Title: MED1 – Mediator of RNA polymerase II transcription subunit 1 in Gallus gallus

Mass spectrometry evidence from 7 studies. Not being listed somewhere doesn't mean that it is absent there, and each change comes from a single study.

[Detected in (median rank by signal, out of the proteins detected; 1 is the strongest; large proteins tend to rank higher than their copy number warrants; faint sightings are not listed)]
• bursa of Fabricius (Gallus gallus with Reticuloendotheliosis virus) — rank 1800 of 5600 (1 study)
• DT40 cells — rank 2000 of 5100 (2 studies, 2000 to 2100)
• chondrogenic micromass culture — rank 2800 of 5900 (1 study)
• midbrain — rank 3700 of 5800 (1 study)

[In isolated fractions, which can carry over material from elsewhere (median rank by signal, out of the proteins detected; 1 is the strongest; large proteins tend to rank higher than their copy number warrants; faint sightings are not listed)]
• DT40 cells, chromatin — rank 1200 of 4200 (1 study)

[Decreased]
• day 15 vs day 1 of chondrogenic culture, in chondrogenic micromass cultures from chicken embryonic limb bud chondroprogenitor cells: 2.4× (n=3)

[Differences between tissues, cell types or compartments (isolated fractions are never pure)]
• migrasomes (collagen) vs cell body, in Gallus gallus embryo cells: 1.3× lower (n=3)
• migrasomes (trypsin) vs cell body, in Gallus gallus embryo cells: 1.4× lower (n=2)

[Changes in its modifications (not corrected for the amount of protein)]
• S1207+T1215 phosphorylation (E1BUI5): diapause (cold storage at 16 °C for about a week) vs fresh, in chicken embryos (blastoderm): 1.4× lower (n=3)
• S1401 phosphorylation (E1BUI5): cold storage at 16 °C for 1 day vs fresh, in chicken embryos (blastoderm): 1.4× lower (n=3)
• S1401 phosphorylation (E1BUI5): diapause (cold storage at 16 °C for about a week) vs fresh, in chicken embryos (blastoderm): 1.6× lower (n=3)
• T1049 phosphorylation (E1BUI5): diapause (cold storage at 16 °C for about a week) vs fresh, in chicken embryos (blastoderm): 1.6× lower (n=3)
• T1049 phosphorylation (E1BUI5): 4 h incubation at 37.8 °C vs diapause, in chicken embryos (blastoderm): 1.7× higher (n=3)